SCO2338, O-methyltransferase in Streptomyces coelicolor

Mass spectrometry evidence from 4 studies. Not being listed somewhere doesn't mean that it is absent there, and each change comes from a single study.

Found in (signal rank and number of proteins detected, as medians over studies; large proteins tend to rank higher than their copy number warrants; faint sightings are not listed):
• cultured cells [rank 1000 of 1900 (4 studies, 890 to 1200)]

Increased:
• mycelium of Streptomyces coelicolor M1152 from batch fermentations | 65 h vs 33 h after inoculation (after vs before phosphate depletion) | 1.7× (n=3)

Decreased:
• Streptomyces coelicolor colonies grown on SFM agar | strain 2H1I vs wild type | 1.7× (n=3)
• Streptomyces coelicolor colonies grown on SFM agar | strain 9H1A vs wild type | 2.1× (n=3)